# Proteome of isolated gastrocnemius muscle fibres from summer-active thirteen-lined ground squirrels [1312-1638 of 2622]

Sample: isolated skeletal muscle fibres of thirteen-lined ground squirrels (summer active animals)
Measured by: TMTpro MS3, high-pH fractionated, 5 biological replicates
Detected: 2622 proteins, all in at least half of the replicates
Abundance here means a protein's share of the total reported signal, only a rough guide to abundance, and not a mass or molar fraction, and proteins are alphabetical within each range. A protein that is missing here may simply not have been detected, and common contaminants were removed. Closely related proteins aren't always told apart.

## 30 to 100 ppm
A0A287CT33 (Malonyl-CoA decarboxylase C-terminal domain-containing protein); A0A287CZX3 (Ribosomal_L30_N domain-containing protein); ABCC4 (Cystic fibrosis transmembrane conductance regulator) [I3M2W6]; ABRAXAS2 (Abraxas 2, BRISC complex subunit) [I3N4U5]; ACBD5 (Acyl-CoA-binding domain-containing protein 5) [I3MFU4]; ACOX1 (Acyl-coenzyme A oxidase) [A0A287DG12]; ACTR10 (Actin related protein 10) [I3ML66]; ACTR2 (Actin related protein 2) [A0A287D8I7]; ACY1 (N-acyl-aliphatic-L-amino acid amidohydrolase) [I3M0R1].
ADH5 (S-(hydroxymethyl)glutathione dehydrogenase) [I3M7H4]; ADPRS (ADP-ribosylhydrolase like 2) [A0A287D8E5]; AFG1L (AFG1 like ATPase) [I3LY03]; AHCY (Adenosylhomocysteinase) [I3M1J1]; AHSA1 (Activator of HSP90 ATPase activity 1) [I3M1U2]; AIP (peptidylprolyl isomerase) [I3MQ89]; Akr7a2 (Aldo-keto reductase family 7 member A2) [I3MZL5]; AMPD3 (AMP deaminase) [A0A287DFE6]; AP2A2 (AP-2 complex subunit alpha) [I3MH11].
APOA2 (Apolipoprotein A-II) [I3N901]; ARHGAP1 (Rho GTPase activating protein 1) [I3MY85]; ARHGDIA (Rho GDP dissociation inhibitor alpha) [I3MQA9]; ARMC8 (Armadillo repeat-containing protein 8) [I3MW03]; ATP2B4 (Calcium-transporting ATPase) [I3MFX4]; AUH (AU RNA binding methylglutaconyl-CoA hydratase) [A0A287CSU6]; BAG3 (BCL2 associated athanogene 3) [I3N0Z2]; BAG6 (Large proline-rich protein BAG6) [A0A287CSH3]; BCAP29 (B-cell receptor-associated protein) [I3LW63].
BCL2L13 (BCL2 like 13) [I3N814]; BLMH (Bleomycin hydrolase) [I3M3T4]; CALD1 (Caldesmon 1) [I3MWK2]; CARNS1 (Carnosine synthase 1) [I3NCC7]; CARS1 (cysteine--tRNA ligase) [I3MFQ7]; CAV3 (Caveolin) [I3MKS8]; CCDC90B (Coiled-coil domain containing 90B) [A0A287CZI4]; CD151 (Tetraspanin) [I3M4R2]; CD200 (CD200 molecule) [I3MA57].
Cd59 (CD59 molecule (CD59 blood group)) [I3MH91]; Cd9 (Tetraspanin) [I3LYE8]; CEND1 (Cell cycle exit and neuronal differentiation 1) [I3MR60]; CHID1 (Chitinase domain containing 1) [A0A287D2B1]; CLASP2 (Cytoplasmic linker associated protein 2) [A0A287D558]; CLCC1 (Chloride channel CLIC-like protein 1) [I3M777]; CLPB (Isoform of I3M4U9, ClpB homolog, mitochondrial AAA ATPase chaperonin) [A0A287DFJ1]; CLTB (Clathrin light chain) [I3N4U7]; CLUH (Clustered mitochondria protein homolog) [A0A287DD41].
CLYBL (Citrate lyase beta like) [I3M0G0]; COI (Cytochrome c oxidase subunit 1) [A0A0U2CKE1]; COL11A1 (Collagen type XI alpha 1 chain) [I3M4E5]; COL3A1 (Collagen type III alpha 1 chain) [A0A287DCB4]; COL4A1 (Collagen type IV alpha 1 chain) [I3M3Z8]; COMT (Catechol O-methyltransferase) [I3N3P9]; COPS8 (COP9 signalosome complex subunit 8) [I3MVF7]; COX15 (Cytochrome c oxidase assembly protein COX15 homolog) [I3MFJ0]; CRELD1 (protein disulfide-isomerase) [I3NBT5].
CSNK1A1 (Casein kinase 1 alpha 1) [A0A287DAP7]; CSNK2A2 (Casein kinase 2 alpha 2) [I3M2G9]; CSTB (Cystatin B) [I3MYC2]; CTNNA1 (Catenin alpha 1) [I3LXU8]; CTNNB1 (Catenin beta 1) [I3MQZ1]; CUL3 (Cullin 3) [I3MPM6]; CYP4B1 (Cytochrome P450 4B1) [I3LYJ3]; CYTB (Cytochrome b) [U5IB27]; DBI (Diazepam binding inhibitor, acyl-CoA binding protein) [I3M8G9].
DDO (D-aspartate oxidase) [I3M750]; DDX19B (RNA helicase) [I3N2G5]; DDX21 (RNA helicase) [I3MHL3]; DDX39B (RNA helicase) [I3MJW2]; DEK (DEK proto-oncogene) [I3MYX4]; DGKZ (Diacylglycerol kinase) [A0A287DDM8]; Dhrsx (Dehydrogenase/reductase X-linked) [I3MW77]; DHX30 (RNA helicase) [A0A287D7V0]; DHX9 (RNA helicase) [I3MRA0].
DIP2C (Disco interacting protein 2 homolog C) [I3MIZ5]; DNAJC28 (DnaJ heat shock protein family (Hsp40) member C28) [I3MZF8]; DNAJC9 (DnaJ heat shock protein family (Hsp40) member C9) [I3NF36]; DPM3 (Dolichol-phosphate mannosyltransferase subunit 3) [I3MCC4]; DPP3 (Dipeptidyl peptidase 3) [I3ME44]; DPP9 (Dipeptidyl peptidase 9) [I3MEF7]; DPYSL3 (Dihydropyrimidinase like 3) [I3M7P0]; DYNC1I2 (Dynein cytoplasmic 1 intermediate chain 2) [A0A287D534]; DYNLL2 (Dynein light chain) [I3N5D9].
ECE1 (Endothelin converting enzyme 1) [I3M8Y4]; EIF1 (Eukaryotic translation initiation factor 1) [I3M0Y7]; EIF2B1 (Translation initiation factor eIF-2B subunit alpha) [I3M7D1]; EIF2B3 (Eukaryotic translation initiation factor 2B subunit gamma) [A0A287D2T4]; EIF2B4 (Eukaryotic translation initiation factor 2B subunit delta) [I3MH78]; EIF2B5 (eIF-2B GDP-GTP exchange factor subunit epsilon) [I3MU94]; EIF3H (Eukaryotic translation initiation factor 3 subunit H) [I3LYI4]; Eif3l (Eukaryotic translation initiation factor 3 subunit L) [I3LXN6]; EIF4E (Eukaryotic translation initiation factor 4E) [I3M004].
ELAVL1 (ELAV-like protein) [I3MCZ4]; EML1 (EMAP like 1) [A0A287DDL4]; ENPEP (Aminopeptidase) [I3N2J9]; ERGIC3 (Endoplasmic reticulum-Golgi intermediate compartment protein) [I3NGQ1]; ERO1A (Endoplasmic reticulum oxidoreductase 1 alpha) [I3MIV1]; ESD (S-formylglutathione hydrolase) [A0A287D0H6]; ETF1 (Eukaryotic peptide chain release factor subunit 1) [I3NEJ2]; ETHE1 (ETHE1 persulfide dioxygenase) [I3MW05]; EXOG (Exo/endonuclease G) [A0A287D4E9].
F2 (Prothrombin) [I3M5J3]; FAM98B (Family with sequence similarity 98 member B) [I3M6S1]; FARSA (Phenylalanine--tRNA ligase alpha subunit) [I3MC78]; FBXO3 (F-box protein 3) [I3MRH0]; FEM1A (Fem-1 homolog A) [I3M1F6]; Fga (Fibrinogen alpha chain) [I3NCZ9]; FGB (Fibrinogen beta chain) [I3MEX9]; FILIP1 (Filamin A interacting protein 1) [I3NG94]; FITM1 (Fat storage-inducing transmembrane protein 1) [I3MA22].
FLII (FLII actin remodeling protein) [A0A287D4Q3]; FOLH1 (Folate hydrolase 1B) [A0A287CTD9]; G3bp1 (G3BP stress granule assembly factor 1) [I3MQL7]; G3BP2 (G3BP stress granule assembly factor 2) [I3N4Y6]; GADD45GIP1 (Growth arrest and DNA damage-inducible proteins-interacting protein 1) [I3MRH9]; GART (Trifunctional purine biosynthetic protein adenosine-3) [I3MC38]; GBF1 (Golgi brefeldin A resistant guanine nucleotide exchange factor 1) [I3LZX4]; GFPT1 (glutamine--fructose-6-phosphate transaminase (isomerizing)) [I3MUP7]; GLB1 (Beta-galactosidase) [I3MEP2].
GNAQ (G protein subunit alpha q) [I3MUA0]; GPX1 (Glutathione peroxidase) [I3NH26]; GRSF1 (G-rich RNA sequence binding factor 1) [I3MHK6]; GSR (Glutathione reductase) [A0A287D8Z9]; H1-5 (H1.5 linker histone, cluster member) [I3NG74]; HACD1 (Very-long-chain (3R)-3-hydroxyacyl-CoA dehydratase) [I3MSZ0]; HDGF (Heparin binding growth factor) [I3N616]; HEXA (Beta-hexosaminidase) [A0A287DDT5]; Hint1 (Histidine triad nucleotide binding protein 1) [I3N0T9].
Hmgn1 (High mobility group nucleosome binding domain 1) [A0A287D3H6]; HNRNPH1 (Heterogeneous nuclear ribonucleoprotein H1) [A0A287D1B7]; HNRNPUL2 (Heterogeneous nuclear ribonucleoprotein U like 2) [I3M412]; HOMER1 (Homer scaffold protein 1) [I3M1S1]; HOOK3 (Hook microtubule tethering protein 3) [I3MHN9]; HPCAL1 (Hippocalcin like 1) [I3LYQ1]; HTATIP2 (HIV-1 Tat interactive protein 2) [I3MGX0]; HTATSF1 (HIV-1 Tat specific factor 1) [A0A287D7C1]; I3LZW4 (UBC core domain-containing protein).
I3M7N7 (Myosin motor domain-containing protein); I3MQ94 (Ankyrin 3); IBA57 (Iron-sulfur cluster assembly factor IBA57) [I3NC76]; ILVBL (2-hydroxyacyl-CoA lyase 2) [I3MII2]; IMPA1 (Inositol-1-monophosphatase) [I3MK01]; INPPL1 (Phosphatidylinositol 3,4,5-trisphosphate 5-phosphatase 2) [I3MGA5]; IPO4 (Importin 4) [A0A287CZW8]; IPO9 (Importin 9) [I3ME82]; ISCA2 (Iron-sulfur cluster assembly 2) [I3NCN8].
ITGB4 (Integrin beta) [I3N8L3]; ITM2B (Integral membrane protein 2) [I3M9E9]; JAM3 (Junctional adhesion molecule 3) [I3M664]; JPH3 (Junctophilin) [I3M6D8]; KLHL31 (Kelch like family member 31) [I3LXK0]; KRT15 (Isoform of I3MMU8, Keratin 15) [A0A287CUU9]; LAMP1 (Lysosomal associated membrane protein 1) [I3M3B7]; LANCL2 (LanC like 2) [I3M3G2]; LEMD2 (LEM domain containing 2) [I3LXG9].
LMAN2 (Lectin, mannose binding 2) [I3MBF6]; LMOD2 (Leiomodin 2) [I3MVQ4]; LOC101954639 (Cytochrome P450 2J2-like) [A0A287CW41]; LOC101955705 (Cystatin-C-like) [I3NH43]; LOC101959378 (glutathione transferase) [I3N1I8]; LOC101960314 (Cytochrome b5) [A0A287CXN4]; LOC101964266 (PrdX deacylase domain-containing protein 1) [I3M619]; LOC101965227 (Translocon-associated protein subunit alpha) [A0A287DG42]; LOC101966190 (HLA class I histocompatibility antigen, B-37 alpha chain-like) [I3MUH9].
LOC101966578 (Cytochrome c oxidase assembly factor 6 homolog) [I3N4P9]; LOC101971868 (Carboxylic ester hydrolase) [I3MHK4]; LPGAT1 (Lysophosphatidylglycerol acyltransferase 1) [I3NBI2]; LPIN1 (phosphatidate phosphatase) [I3MG83]; LPL (Lipoprotein lipase) [I3LYN2]; LRP1 (LDL receptor related protein 1) [A0A287DBE3]; LRPAP1 (LDL receptor related protein associated protein 1) [I3M071]; LRRC57 (Leucine rich repeat containing 57) [I3M7F2]; LTA4H (Leukotriene A(4) hydrolase) [I3MFL4].
LYRM4 (LYR motif containing 4) [I3MYY8]; MAP1LC3A (Microtubule associated protein 1 light chain 3 alpha) [I3M7C3]; MAP2K1 (Mitogen-activated protein kinase kinase 1) [I3MD33]; MATR3 (Matrin 3) [I3MNH4]; MCAM (Melanoma cell adhesion molecule) [I3N196]; MECR (Mitochondrial trans-2-enoyl-CoA reductase) [I3N249]; MFN1 (Mitofusin 1) [I3M5M1]; Mia2 (MIA SH3 domain ER export factor 2) [I3MQJ4]; MMAB (Metabolism of cobalamin associated B) [I3N5X5].
MOB2 (MOB kinase activator 2) [I3N0T0]; MPP1 (55 kDa erythrocyte membrane protein) [I3LXX7]; MPST (Sulfurtransferase) [I3M827]; MRPL16 (39S ribosomal protein L16, mitochondrial) [I3MTJ9]; MRPL39 (Mitochondrial ribosomal protein L39) [I3M300]; MRPL40 (Mitochondrial ribosomal protein L40) [I3M1A8]; MRPL42 (Mitochondrial ribosomal protein L42) [I3N576]; MRPL44 (Mitochondrial ribosomal protein L44) [I3N0X2]; MRPL49 (39S ribosomal protein L49, mitochondrial) [I3M238].
MRPL53 (Mitochondrial ribosomal protein L53) [I3LXT9]; MRPS15 (28S ribosomal protein S15, mitochondrial) [I3LX11]; MRPS18A (Mitochondrial ribosomal protein S18A) [I3M4C2]; MRPS23 (Mitochondrial ribosomal protein S23) [I3M8D9]; MRPS36 (Mitochondrial ribosomal protein S36) [I3NHQ5]; MRS2 (Magnesium transporter) [I3MK91]; MTARC2 (Mitochondrial amidoxime reducing component 2) [I3M8B9]; MTFP1 (Mitochondrial fission process protein 1) [I3N1D3]; MTOR (Serine/threonine-protein kinase mTOR) [A0A287DFB7].
MTPAP (Mitochondrial poly(A) polymerase) [I3LX89]; MUL1 (RING-type E3 ubiquitin transferase) [A0A287CT16]; MYL5 (Myosin light chain 5) [I3MTZ5]; MYO1B (Myosin IB) [I3MBD9]; NAA10 (N-terminal amino-acid N(alpha)-acetyltransferase NatA) [I3MF35]; NAMPT (Nicotinamide phosphoribosyltransferase) [I3MI55]; NAP1L1 (Nucleosome assembly protein 1 like 1) [A0A287DAM4]; ND2 (NADH-ubiquinone oxidoreductase chain 2) [A0A0U2CL62]; NDUFA11 (NADH dehydrogenase [ubiquinone] 1 alpha subcomplex subunit 11) [I3MWI8].
NDUFAF6 (NADH:ubiquinone oxidoreductase complex assembly factor 6) [I3MWZ6]; Ndufb4 (NADH dehydrogenase [ubiquinone] 1 beta subcomplex subunit 4) [I3MWY7]; NMT1 (Glycylpeptide N-tetradecanoyltransferase) [I3MDH0]; NONO (Non-POU domain containing octamer binding) [I3MQH7]; NOS1 (Nitric oxide synthase) [I3NFR7]; NPC1 (NPC intracellular cholesterol transporter 1) [I3M891]; NT5C1A (5'-nucleotidase, cytosolic IA) [I3MFG9]; Nt5c2 (5'-nucleotidase, cytosolic II) [I3MJ18]; NTMT1 (N-terminal Xaa-Pro-Lys N-methyltransferase 1) [I3NBF6].
NUBPL (Nucleotide binding protein like) [I3M4P4]; NUCB1 (Nucleobindin 1) [I3M706]; NUP155 (Nucleoporin 155) [I3MP94]; OGT (UDP-N-acetylglucosamine--peptide N-acetylglucosaminyltransferase 110 kDa subunit) [I3MIG1]; OSBPL1A (Oxysterol-binding protein) [I3M7Z7]; Osbpl9 (Oxysterol-binding protein) [A0A287DA06]; P4HA1 (procollagen-proline 4-dioxygenase) [A0A287D9H0]; PCBP2 (Poly(rC) binding protein 2) [I3M2N2]; PCMT1 (Protein-L-isoaspartate O-methyltransferase) [I3N432].
PCNT (Pericentrin) [I3MA69]; PDK1 (Protein-serine/threonine kinase) [A0A287D6R3]; PEX14 (Peroxisomal membrane protein PEX14) [I3LYT5]; PFDN6 (Prefoldin subunit 6) [I3NCR1]; PFN1 (Profilin) [I3N7W4]; PGRMC1 (Progesterone receptor membrane component 1) [I3MTN1]; PI4K2A (Phosphatidylinositol 4-kinase type 2) [I3M8F7]; PISD (Phosphatidylserine decarboxylase proenzyme, mitochondrial) [I3MLA4]; PLBD2 (Phospholipase B-like) [I3M9U0].
PLIN5 (Perilipin) [I3NA39]; PMPCB (Peptidase, mitochondrial processing beta subunit) [I3M5K7]; PNPLA6 (Patatin like phospholipase domain containing 6) [I3MR37]; PNPLA7 (Patatin like phospholipase domain containing 7) [I3MNG1]; Polr2j (RNA polymerase II subunit J) [A0A287DE78]; PON1 (Paraoxonase) [I3MI68]; POPDC2 (Popeye domain containing 2) [I3MW87]; POSTN (Periostin) [A0A287D1J6]; PPM1A (protein-serine/threonine phosphatase) [I3MN74].
Ppp1r7 (Protein phosphatase 1 regulatory subunit 7) [I3MRA9]; PPP2R5E (Serine/threonine-protein phosphatase 2A 56 kDa regulatory subunit) [I3MWF3]; PRDX4 (Peroxiredoxin 4) [I3LZM6]; PREP (Prolyl endopeptidase) [I3NEW8]; PRPSAP2 (Phosphoribosyl pyrophosphate synthetase associated protein 2) [I3LY72]; PTRH2 (aminoacyl-tRNA hydrolase) [I3NE29]; RAB12 (RAB12, member RAS oncogene family) [I3MYT0]; RAB14 (Ras-related protein Rab-14) [I3N9T1]; RAB1B (RAB1B, member RAS oncogene family) [I3MGK9].
RAB35 (RAB35, member RAS oncogene family) [I3MM60]; RAB3GAP1 (Rab3 GTPase-activating protein catalytic subunit) [A0A287DEB8]; RAB3GAP2 (RAB3 GTPase activating non-catalytic protein subunit 2) [I3NCP1]; RAB5A (RAB5A, member RAS oncogene family) [I3NG05]; RABEP1 (Rabaptin, RAB GTPase binding effector protein 1) [A0A287CRU0]; RAD23A (UV excision repair protein RAD23) [I3N7R2]; RASIP1 (Ras interacting protein 1) [I3MIX0]; RBM25 (RNA binding motif protein 25) [I3MGQ9]; Rhob (Ras homolog family member B) [I3MNB0].
RHOG (Ras homolog family member G) [I3MWZ4]; RHOT1 (Mitochondrial Rho GTPase) [A0A287CYA5]; RNF170 (E3 ubiquitin-protein ligase RNF170) [I3NF87]; RPL26 (Ribosomal protein L26) [I3NCQ7]; RPL8 (60S ribosomal protein L8) [I3MK72]; RPLP1 (Ribosomal protein lateral stalk subunit P1) [I3N2E2]; RSL1D1 (Ribosomal L1 domain containing 1) [I3MPN9]; SCARB2 (Scavenger receptor class B member 2) [I3MDR5]; SCN4B (Sodium voltage-gated channel beta subunit 4) [I3MSJ4].
SDF2L1 (Stromal cell derived factor 2 like 1) [I3MIK2]; SEC13 (SEC13 homolog, nuclear pore and COPII coat complex component) [I3MM49]; SEL1L (Isoform of A0A287CSF3, SEL1L adaptor subunit of ERAD E3 ubiquitin ligase) [I3M710]; SELENBP1 (Methanethiol oxidase) [A0A287DCJ2]; SELENOF (Selenoprotein F) [A0A287CWE2]; SFXN3 (Sidoreflexin) [I3MZA1]; SFXN5 (Sidoreflexin) [A0A287CXL8]; SLC16A1 (Solute carrier family 16 member 1) [I3M7A9]; SLC25A24 (Solute carrier family 25 member 24) [I3MS45].
SLC25A42 (Solute carrier family 25 member 42) [I3N4E1]; SNRPA (U1 small nuclear ribonucleoprotein A) [I3MZD6]; SNRPD3 (Small nuclear ribonucleoprotein Sm D3) [I3NAD4]; SNX3 (Sorting nexin-3) [I3M9D9]; SNX5 (Sorting nexin) [I3MPQ2]; SORT1 (Sortilin 1) [I3MGW4]; SRP72 (Signal recognition particle subunit SRP72) [A0A287D330]; SRPK3 (SRSF protein kinase 3) [I3MBA2]; SRPRA (SRP receptor subunit alpha) [I3MEG7].
SSBP1 (Single-stranded DNA-binding protein, mitochondrial) [A0A287DCA2]; SSPN (Sarcospan) [I3MYT9]; STK26 (Serine/threonine kinase 26) [A0A287DE13]; STYXL2 (Dual specificity phosphatase 27, atypical) [I3MFK3]; SUPV3L1 (ATP-dependent RNA helicase SUPV3L1, mitochondrial) [I3LWS4]; SYNC (Syncoilin, intermediate filament protein) [I3N584]; Tacc2 (Transforming acidic coiled-coil containing protein 2) [I3NGQ4]; TAGLN (Transgelin) [I3MGJ2]; TAPT1 (Transmembrane anterior posterior transformation 1) [I3N3A7].
TARS3 (threonine--tRNA ligase) [A0A287D8B2]; TBCE (Tubulin-specific chaperone E) [I3MQ76]; TIMM10 (Mitochondrial import inner membrane translocase subunit) [I3N914]; TINAGL1 (Tubulointerstitial nephritis antigen like 1) [I3NG78]; TM6SF1 (Transmembrane 6 superfamily member 1) [I3M8K0]; TMEM201 (Transmembrane protein 201) [I3N3U9]; TMEM223 (Transmembrane protein 223) [I3M488]; TMEM245 (Transmembrane protein 245) [I3N7D2]; TMEM65 (Transmembrane protein 65) [I3LYJ9].
TOP2B (DNA topoisomerase 2) [I3MAX1]; TPD52L2 (TPD52 like 2) [A0A287CVZ3]; TRAPPC8 (Trafficking protein particle complex 8) [A0A287CSA7]; TRIM63 (Tripartite motif containing 63) [I3M583]; TRIP10 (Thyroid hormone receptor interactor 10) [I3M582]; Tsg101 (Tumor susceptibility 101) [I3N330]; TTC19 (Tetratricopeptide repeat domain 19) [I3M3X9]; TXN (Thioredoxin) [I3N4D9]; UBXN4 (UBX domain protein 4) [I3MA38].
UBXN6 (UBX domain protein 6) [I3MNT0]; UCHL5 (Ubiquitin carboxyl-terminal hydrolase) [I3LXB4]; UFSP2 (UFM1 specific peptidase 2) [I3MK93]; USE1 (Vesicle transport protein USE1) [A0A287D873]; USP10 (Ubiquitin carboxyl-terminal hydrolase) [I3MPW8]; USP2 (Ubiquitin carboxyl-terminal hydrolase) [I3M625]; USP7 (Ubiquitin carboxyl-terminal hydrolase 7) [A0A287DBA1]; VPS13D (Vacuolar protein sorting 13 homolog D) [A0A287CXA3]; VPS26A (VPS26, retromer complex component A) [A0A287DCM2].
WARS2 (tryptophan--tRNA ligase) [I3MK99]; YBX1 (Y-box binding protein 1) [I3LW01]; Ypel5 (Protein yippee-like) [I3MW81].